Title: Serine/threonine-protein kinase DCLK2 (DCLK2) in Homo sapiens

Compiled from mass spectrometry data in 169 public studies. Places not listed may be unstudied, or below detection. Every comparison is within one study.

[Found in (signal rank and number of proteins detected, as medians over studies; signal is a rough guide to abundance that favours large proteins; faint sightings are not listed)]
* differentiated neural progenitor cells  rank 380 of 5900 (1 study)
* KCNR cells  rank 590 of 8700 (1 study)
* Mast97 cells  rank 630 of 8700 (1 study)
* MAST109 cells  rank 700 of 8700 (1 study)
* glioblastoma  rank 670 of 6400 (3 studies, 590 to 6000)
* glioblastoma tumor  rank 480 of 3100 (1 study)
* LGG275 astrocytoma cells  rank 630 of 5300 (1 study)
* hippocampal graft (Homo sapiens with Mus musculus)  rank 800 of 7600 (1 study)
* iPSC-derived neural cells  rank 870 of 8300 (1 study)
* iPSC-derived neural stem cells (Homo sapiens with Dengue virus)  rank 370 of 1500 (1 study)
* perirhinal cortex  rank 720 of 4900 (1 study)
* lentoid bodies  rank 960 of 8700 (1 study)
* iPSC-derived astrocytes (Homo sapiens with JC polyomavirus)  rank 910 of 7600 (1 study)
* iPSC-derived astrocytes  rank 810 of 6100 (2 studies, 670 to 960)
* iPSC-derived neural stem cells  rank 410 of 1500 (1 study)
* medulloblastoma tumor  rank 1000 of 8300 (1 study)
* brain  rank 780 of 4700 (5 studies, 520 to 1500)
* entorhinal cortex  rank 810 of 4800 (1 study)
* temporal cortex  rank 830 of 4800 (2 studies, 640 to 1000)
* prefrontal cortex  rank 850 of 5000 (2 studies, 770 to 940)
* iPSC-derived neural stem cells (Homo sapiens with Zika virus)  rank 480 of 1500 (1 study)
* hippocampus  rank 830 of 4100 (4 studies, 670 to 2900)
* high-grade glioma  rank 790 of 3500 (2 studies, 730 to 850)
* iPSC-derived neuronal cells  rank 1200 of 7600 (1 study)
* mesangial cells  rank 1100 of 6800 (1 study)
* cerebral cortex  rank 1000 of 5500 (5 studies, 900 to 1900)
* ReN-derived astrocytes  rank 690 of 2300 (1 study)
* medulloblastoma  rank 1300 of 7700 (2 studies, 970 to 1700)
* middle temporal gyrus  rank 870 of 3200 (1 study)
* olfactory bulb  rank 860 of 3000 (2 studies, 860 to 870)
* cortical organoids  rank 1100 of 4900 (4 studies, 650 to 1400)
* brainstem  rank 1000 of 4000 (1 study)
* temporal lobe  rank 1000 of 3800 (1 study)
* sensorimotor cortex  rank 980 of 3200 (1 study)
* dentate gyrus  rank 1200 of 4900 (1 study)
* fibroblasts (Homo sapiens with Murine respirovirus)  rank 1500 of 7300 (1 study)
* lateral ganglionic eminence  rank 510 of 770 (1 study)
* medulla oblongata  rank 1000 of 2900 (1 study)
* iPSC-derived dopaminergic neurons  rank 1900 of 8800 (1 study)
* substantia nigra  rank 1400 of 5000 (2 studies)
* frontal cortex  rank 1300 of 3900 (4 studies, 530 to 2000)
* HFFF2 cells  rank 1700 of 6700 (1 study)
* differentiated neurons  rank 1200 of 3200 (1 study)
* white matter  rank 1200 of 3100 (4 studies, 570 to 1700)
* dorsolateral prefrontal cortex  rank 1200 of 2800 (1 study)
* midbrain organoids  rank 1800 of 6300 (1 study)
* iPSC-derived cortical neurons  rank 1700 of 5500 (2 studies, 920 to 2500)
* pluripotent stem cell-derived neurons  rank 1500 of 4100 (1 study)
* iPSC-derived neurons  rank 2000 of 6900 (3 studies, 140 to 4500)
* cerebral organoids  rank 2000 of 6100 (7 studies, 1200 to 2400)
* ES-2 cells  rank 1800 of 4800 (1 study)
* diffuse intrinsic pontine glioma cells  rank 1400 of 2600 (1 study)
* A2780 cells  rank 1900 of 4900 (1 study)
* parietal cortex  rank 1600 of 3700 (1 study)
* HFFF-TERT fibroblasts (Homo sapiens with human cytomegalovirus)  rank 2100 of 5800 (1 study)
* double-positive cells  rank 2100 of 5800 (1 study)
* iPSC-derived midbrain dopaminergic neurons  rank 2300 of 6800 (2 studies, 1900 to 2800)
* IGROV1 cells  rank 2100 of 5200 (1 study)
* neurons  rank 2300 of 5800 (1 study)
* motor cortex  rank 1700 of 3000 (1 study)
* kidney tubular epithelial cells  rank 2900 of 9200 (1 study)
* HFFF-TERT fibroblasts  rank 2600 of 6900 (2 studies, 2100 to 3200)
* Purkinje cells  rank 1900 of 3400 (1 study)
* NIH:OVCAR-3 cells  rank 2200 of 4900 (1 study)
* HFFF-TERT fibroblasts (Homo sapiens with Vaccinia virus)  rank 2700 of 6900 (2 studies, 2100 to 3300)
* D283 Med cells  rank 3200 of 9600 (1 study)
* induced neurons  rank 2700 of 6700 (4 studies, 2000 to 5000)
* cerebellum  rank 2000 of 3700 (4 studies, 1300 to 2400)
* A-498 cells  rank 2800 of 7400 (1 study)
* occipital cortex  rank 2100 of 3800 (1 study)
* anterior lens capsule  rank 2500 of 5500 (1 study)
* SK-OV-3 cells  rank 2400 of 4900 (1 study)
* telencephalic organoids  rank 2700 of 5900 (1 study)
* HFFF-TERT fibroblasts (Homo sapiens with Human betaherpesvirus 5)  rank 2800 of 6200 (1 study)
* dental pulp stem cells  rank 2400 of 4400 (1 study)
* OVSAHO cells  rank 2500 of 5000 (1 study)
* patient-derived glioblastoma cells  rank 2300 of 4100 (1 study)
* JHOC-5 cells  rank 2600 of 5100 (1 study)
* neural progenitor cells  rank 2800 of 5700 (5 studies, 1000 to 4200)
* fibroblasts  rank 3100 of 7000 (2 studies, 1600 to 4600)
* KURAMOCHI cells  rank 2600 of 5100 (1 study)
* GSC456 glioblastoma stem cells  rank 3200 of 7000 (1 study)
* BJ-5ta cells  rank 3100 of 6400 (1 study)
* CaOV3 cells  rank 2800 of 5000 (1 study)
* retinal pigment epithelium  rank 3400 of 7100 (1 study)
* CA1 region of hippocampus  rank 3000 of 5300 (1 study)
* SH-SY5Y cells  rank 3800 of 8400 (9 studies, middle half 2800 to 4300)
* 1321N1 cells  rank 4700 of 11000 (1 study)
* interventricular septum  rank 3400 of 5400 (1 study)
* foreskin fibroblasts  rank 4400 of 9000 (1 study)
* LX-2 cells  rank 4300 of 7300 (2 studies, 4100 to 4500)
* iPSC-derived cardiomyocytes  rank 4100 of 6500 (1 study)
* SK-N-BE(2) cells (Homo sapiens with Human alphaherpesvirus 3)  rank 3900 of 5600 (1 study)
* neural stem cells  rank 4800 of 8400 (2 studies, 3400 to 6100)
* SK-N-BE(2) cells  rank 4300 of 6600 (2 studies, 3800 to 4800)
* embryoid bodies  rank 5100 of 9000 (1 study)
* HEK293 cells  rank 4600 of 7300 (3 studies, 3900 to 5200)
* U2OS cells  rank 4400 of 6400 (1 study)
* HFFF2 cells (Homo sapiens with Human betaherpesvirus 5)  rank 4600 of 6800 (1 study)
* NB1 cells  rank 5100 of 8300 (2 studies, 3700 to 6500)
* NCI-H660 cells  rank 5400 of 9500 (1 study)
* TT cells  rank 5100 of 8100 (1 study)
* iPSC-derived retinal pigment epithelium  rank 4900 of 7600 (1 study)
* GAMG cells  rank 4900 of 7400 (1 study)
* embryonic stem cells  rank 5500 of 9000 (1 study)
* BT-549 cells  rank 5000 of 7500 (1 study)
* IMR-90 cells  rank 5200 of 8100 (1 study)
* A549 cells (Homo sapiens with Influenza A virus)  rank 5500 of 8600 (1 study)
* MDA-MB-468 cells  rank 6900 of 11000 (1 study)

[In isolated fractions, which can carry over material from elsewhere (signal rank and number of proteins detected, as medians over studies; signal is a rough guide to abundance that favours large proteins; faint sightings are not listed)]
* frontal cortex, sarkosyl-insoluble fraction  rank 510 of 2100 (1 study)
* cerebral cortex, synaptoneurosomes  rank 830 of 5400 (1 study)
* angular gyrus, sarkosyl-insoluble fraction  rank 1000 of 7500 (1 study)
* spinal cord, synaptoneurosomes  rank 970 of 5500 (1 study)
* fibroblasts, cytosol  rank 1100 of 6100 (1 study)
* fibroblasts, cytosol (Homo sapiens with Murine respirovirus)  rank 1200 of 5900 (1 study)
* brain white matter, myelin  rank 1200 of 4600 (1 study)
* angular gyrus, Sarkosyl-soluble fraction  rank 1100 of 4000 (1 study)
* fibroblasts, organelles  rank 2000 of 6700 (1 study)
* fibroblasts, organelles (Homo sapiens with Murine respirovirus)  rank 2000 of 6700 (1 study)

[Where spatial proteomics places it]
* nucleus (UniProt gives cytoplasm and cytoskeleton)  NCI-H1975 cells
* microtubule cytoskeleton  HEK293 cells
* nucleus/chromatin (UniProt gives cytoplasm and cytoskeleton)  U2OS cells
* cytosol  SGBS preadipocytes

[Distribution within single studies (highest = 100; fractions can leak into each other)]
* autonomic ganglia cancer cell lines 100, breast cancer cell lines 37, kidney cancer cell lines 34, bone cancer cell lines 33, down to upper aerodigestive tract cancer cell lines 14
* BT-549 cells 100, HCC1187 cells 54, SK-BR-3 cells 47, HCC1569 cells 45, down to MCF7 cells 29
* MDA-MB-157 cells 100, BT-20 cells 35, HCC1143 cells 28, HCC38 cells 28, down to MCF7 cells 21
* BT-549 cells 100, HCC1599 cells 92, HCC2157 cells 44, MDA-MB-468 cells 27, down to MDA-MB-453 cells 16
* COG-LL-402h cells 100, LC4-1 cells 73, Kasumi-9 cells 61, 697 cells 58, down to COG-LL-394h cells 8

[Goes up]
* human A431 epidermoid carcinoma cells; gefitinib (48 h) vs untreated, both with control siRNA: 1.4-fold (n=3)
* human cerebral organoids derived from stem cells; day 25 vs day 0 of differentiation: 1.4-fold (n=4)
* human cerebral organoids derived from stem cells; day 43 vs day 0 of differentiation: 1.8-fold (n=4)
* human cerebral organoids derived from stem cells; day 70 vs day 0 of differentiation: 2.9-fold (n=4)
* human cerebral organoids derived from stem cells; day 120 vs day 0 of differentiation: 3-fold (n=4)
* 10-week cortical organoids differentiated from human induced pluripotent stem cells vs human induced pluripotent stem cells (UCLiOO017-A-1 line); cortical organoids (IDMA medium) vs undifferentiated iPSCs: quantified only in IDMA organoid (n=3)
* 10-week cortical organoids differentiated from human induced pluripotent stem cells vs human induced pluripotent stem cells (UCLiOO017-A-1 line); cortical organoids (BrainPhys medium) vs undifferentiated iPSCs: quantified only in BrainPhys organoid (n=3)
* human Daoy medulloblastoma cells; LIN28B siRNA vs non-targeting control siRNA: 2-fold (n=3)
* human neural stem cells differentiated in culture for 14 days vs human neural stem cells in culture; 14 days of differentiation (PBS) vs undifferentiated: 2.4-fold (n=3)
* human neocortex-derived neuroepithelial stem cell cultures; 30 days of differentiation vs undifferentiated stem cells: 4.9-fold (n=3)
* human neocortex-derived neuroepithelial stem cell cultures; 60 days of differentiation vs undifferentiated stem cells: 7.5-fold (n=3)
* human neocortex-derived neuroepithelial stem cell cultures; 90 days of differentiation vs undifferentiated stem cells: 8.1-fold (n=3)
* human neocortex-derived neuroepithelial stem cell cultures; 120 days of differentiation vs undifferentiated stem cells: 37-fold (n=2)
* embryoid bodies differentiated from human hi12 iPSCs vs human hi12 induced pluripotent stem cells; embryoid bodies vs iPSCs: 8.9-fold (n=3)
* human HAP1 cells; NUP58 hypomorphic mutant clones vs empty vector control, both early passage: 1.3-fold (n=3)
* human hiPSC-derived Ngn2-induced neurons vs human hiPSCs; Ngn2-induced neurons (18 days) vs hiPSCs: 100-fold (n=2)
* H9 human embryonic stem cells differentiating into induced neurons by NGN2 induction; day 1 vs day 0 of neuronal differentiation: 1.4-fold (n=2)
* H9 human embryonic stem cells differentiating into induced neurons by NGN2 induction; day 2 vs day 0 of neuronal differentiation: 3.3-fold (n=2)
* H9 human embryonic stem cells differentiating into induced neurons by NGN2 induction; day 4 vs day 0 of neuronal differentiation: 6.5-fold (n=2)
* H9 human embryonic stem cells differentiating into induced neurons by NGN2 induction; day 6 vs day 0 of neuronal differentiation: 16-fold (n=2); this study has 3 more such comparisons
* human iPSC-derived NGN2-induced glial-free excitatory neurons (igNeurons) differentiated from iPSCs; day 15 vs day 9 of differentiation: 1.7-fold (n=3)
* human iPSC-derived cells carrying doxycycline-inducible NGN2, cultured feeder-free; day 7 of neuronal induction vs undifferentiated iPSCs: quantified only in Day 7 neurons (n=3)
* human iPSC-derived cells carrying doxycycline-inducible NGN2, cultured feeder-free; day 14 of neuronal induction vs undifferentiated iPSCs: quantified only in Day 14 neurons (n=3)
* human iPSC-derived cardiomyocytes; day 60 vs day 5 of maturation, cTnC D65A mutant: 15-fold (n=3)
* primary human kidney proximal tubular epithelial cells (hTECs) expanded in culture; TGF-β for 48 h (samples labelled tgfb_1ug) vs untreated: 1.4-fold (n=3)
* primary human kidney proximal tubular epithelial cells (hTECs) expanded in culture; TGF-β for 48 h (samples labelled tgfb_2ug) vs untreated: 1.3-fold (n=3)
* human LUHMES cells differentiated towards neurons in culture; day 15 of differentiation vs day 0, wild type: quantified only in WT day 15 (n=3)
* early-stage non-small cell lung cancer tumours; large cell neuroendocrine carcinoma vs adenocarcinoma: 1.8-fold (n=10)
* primary human myotubes differentiated in culture from skeletal muscle myoblasts in serum-free medium; IGF1 supplementation vs none, day 3 of differentiation: 3.2-fold (n=4)
* primary human myotubes differentiated in culture from skeletal muscle myoblasts in serum-free medium; IGF1 supplementation vs none, day 5 of differentiation: 2.9-fold (n=4)
* primary human myotubes differentiated in culture from skeletal muscle myoblasts in serum-free medium; IGF1 supplementation vs none, day 7 of differentiation: 1.7-fold (n=4)
* primary human myotubes differentiated in culture from skeletal muscle myoblasts in serum-free medium; IGF1 supplementation vs none, day 9 of differentiation: 2-fold (n=4); this study has 2 more such comparisons
* human ReNcell neural stem cells differentiated into neurons; day 3 vs day 0 of neuronal induction, 2D culture: 2.9-fold (n=2)
* human ReNcell neural stem cells differentiated into neurons; day 8 vs day 0 of neuronal induction, 2D culture: 3.7-fold (n=2)
* human ReNcell neural stem cells differentiated into neurons; day 18 vs day 0 of neuronal induction, 2D culture: 3.7-fold (n=2)
* human ReNcell neural stem cells differentiated into neurons; day 3 vs day 0 of neuronal induction, 3D culture: 1.8-fold (n=2); this study has 2 more such comparisons
* in vitro differentiated human SGBS adipocytes; 10 µM TBBPA vs DMSO (4 days): 3.7-fold (n=4)
* in vitro differentiated human SGBS adipocytes; 10 µM TCBPA vs DMSO (4 days): 2.4-fold (n=4)
* in vitro differentiated human SGBS adipocytes; 10 µM TBBPA vs DMSO (8 days): 5.2-fold (n=4)
* in vitro differentiated human SGBS adipocytes; 10 µM TCBPA vs DMSO (8 days): 3.6-fold (n=4)
* human SH-SY5Y neuroblastoma cells; retinoic acid (7 days) vs vehicle: 1.8-fold (n=3)
* human SH-SY5Y neuroblastoma cells; differentiated vs undifferentiated, wild type: 1.9-fold (n=3)
* human SH-SY5Y neuroblastoma cells; retinoic acid in 3% FBS for 6 days vs undifferentiated: 2.6-fold (n=3)
* laser-microdissected formalin-fixed post-mortem human brain tissue; MS chronic inactive lesion vs control white matter: 4-fold (n=3)

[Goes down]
* primary B cells isolated from human peripheral blood and cultured; EBV infection (2 days) vs uninfected: 1.7-fold (n=3)
* primary B cells isolated from human peripheral blood and cultured; EBV infection (4 days) vs uninfected: 8.5-fold (n=3)
* primary B cells isolated from human peripheral blood and cultured; EBV infection (7 days) vs uninfected: 25-fold (n=3)
* primary B cells isolated from human peripheral blood and cultured; EBV infection (14 days) vs uninfected: 43-fold (n=3)
* primary B cells isolated from human peripheral blood and cultured; EBV infection (28 days) vs uninfected: 38-fold (n=3)
* brain tissue from human donors; c9+FTLD-TDP vs healthy control: 1.8-fold (n=10)
* cerebral organoids (35-40 days in vitro) differentiated from human induced pluripotent stem cells; schizophrenia patient-derived vs healthy control-derived: 1.4-fold (n=8)
* human HFF-1 foreskin fibroblasts; HCMV infection (72 h) vs mock, in wild-type cells: 3.9-fold (n=4)
* NP-40-insoluble fraction of human IMR90 lung fibroblasts; replicative senescent vs proliferative, both ATP-supplemented: 1.5-fold (n=4)
* NP-40-soluble fraction of human IMR90 lung fibroblasts; replicative senescent vs proliferative, both ATP-supplemented: 3.1-fold (n=4)
* total lysate of human IMR90 lung fibroblasts; replicative senescent vs proliferative: 1.6-fold (n=4)
* proliferative early-passage human IMR90 lung fibroblasts; DMAG-17 (3 days) vs untreated: 5.9-fold (n=3)
* human IMR90 lung fibroblasts; replicative senescence vs proliferative, both treated with 8 uM Bortezomib for 4 h: 1.5-fold (n=4)
* small extracellular vesicles from the supernatant of human iPSC-derived astrocytes; JC polyomavirus infection (day 21) vs mock infection: 1.7-fold (n=4)
* small extracellular vesicles from the supernatant of human iPSC-derived astrocytes; TNFα and IL-1β stimulation (14 days) vs unstimulated: 2.8-fold (n=5)
* human induced pluripotent stem cells differentiated into keratinocytes in culture; day 17 of differentiation vs day 0: 4.2-fold (n=5)
* human induced pluripotent stem cells differentiated into keratinocytes in culture; passage 0 vs day 17 of differentiation: 2.7-fold (n=5)
* human JMSU1 bladder cancer cells; erdafitinib-resistant vs parental: 2-fold (n=3)
* human MDA-MB-231 triple-negative breast cancer cells; cisplatin-resistant vs cisplatin-sensitive: 1.6-fold (n=3)
* human UM-Chor1 chordoma cells expressing Cas9; TBXT-inhibiting DARPin D4 vs control DARPin E3_5, both with non-targeting sgRNA: 2.2-fold (n=3)
* human UM-Chor1 chordoma cells expressing Cas9; TBXT-inhibiting DARPin D4 vs control DARPin E3_5, both with IGFBP3 knockout: 2.4-fold (n=3)

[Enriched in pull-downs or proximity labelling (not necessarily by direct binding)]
* APEX2 proximity-labelling streptavidin pull-downs from human HEK293 Flp-In T-REx cells; APEX2-ULK1 vs APEX2 alone, both with non-targeting siRNA: 3.6-fold (n=3)
* pull-downs with recombinant K57A-Rlig1 from lysates of human HEK293 Rlig1-knockout cells vs pull-downs with beads alone from lysates of human HEK293 Rlig1-knockout cells; K57A-Rlig1 pull-down vs bead control, unstressed cells: quantified only in K57A-Rlig1 (n=3)
* anti-ITM2B immunoprecipitates from post-mortem human retina; mouse anti-ITM2B pull-down vs mouse IgG control: 4-fold (n=3, technical repeats)
* APEX2 proximity-labelling streptavidin pull-downs from human U2OS Flp-In T-REx cells expressing mitochondria-anchored FRB-FIS1; APEX2-ULK1 wild type vs APEX2 alone, both tethered to mitochondria: 3.3-fold (n=3)

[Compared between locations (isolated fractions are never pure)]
* extracellular vesicles isolated by density gradient from postmortem brain tissue of individuals with Alzheimer's disease; density fraction 4 (endo-lysosomal-enriched EVs) vs fraction 1 (plasma membrane-enriched EVs): 2.7-fold higher (n=8)
* extracellular vesicles isolated by density gradient from postmortem brain tissue of individuals with Alzheimer's disease; density fraction 8 vs fraction 1: 6.3-fold higher (n=5)
* cortical brain tissue of healthy adult humans; isolated cerebral vessels vs bulk cortical tissue: 4.2-fold lower (n=4)
* Homo sapiens; foreskin fibroblasts vs H9 embryonic stem cells: 1.7-fold higher (n=3)
* FFPE IDH-wild-type glioblastoma tissue sections; yellow vs red HAVOC partition: 1.8-fold higher (n=3)
* sorted cells of the IDH1-mutant astrocytoma-derived line LGG275 after growth factor withdrawal; CD44-negative GLAST-negative oligodendrocyte-like cells vs CD44-positive GLAST-positive astrocyte-like cells: 3.9-fold lower (n=3)
* Homo sapiens; hSYN1::dTomato+ neurons vs SOX2::EGFP+ progenitors at day 90: 1.4-fold lower (n=3)
* Homo sapiens; hSYN1::dTomato+ neurons vs SOX2::EGFP+ progenitors at day 120: 1.7-fold lower (n=3)
* laser-microdissected formalin-fixed post-mortem human brain tissue; white matter vs cortex in control brain: 2.3-fold lower (n=3)

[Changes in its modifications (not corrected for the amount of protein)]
* S320 phosphorylation (Q8N568): human ML-1 cells; 10% serum (10 min) vs untreated: 7.7-fold higher (n=4)
* S347 phosphorylation (Q8N568): human RPE1 epithelial cells; DYRK1B-SFB overexpression (doxycycline, 36 h) vs DYRK1B control line: 1.7-fold lower (n=2)
* S355 phosphorylation (Q8N568): human pluripotent stem cells differentiating into cerebral organoids; 4 days vs 0 min of differentiation: 6-fold higher (n=4)
* S355 phosphorylation (Q8N568): human pluripotent stem cells differentiating into cerebral organoids; 8 days vs 0 min of differentiation: 14-fold higher (n=4)
* S375 phosphorylation (Q8N568): human U251 glioblastoma cells; 10 µM L41 (72 h) vs untreated: 1.8-fold higher (n=4)
* T61 phosphorylation (Q8N568): human PANC-1 pancreatic carcinoma cells; vvDD-IL2 vaccinia virus infection vs mock: 1.9-fold lower (n=4)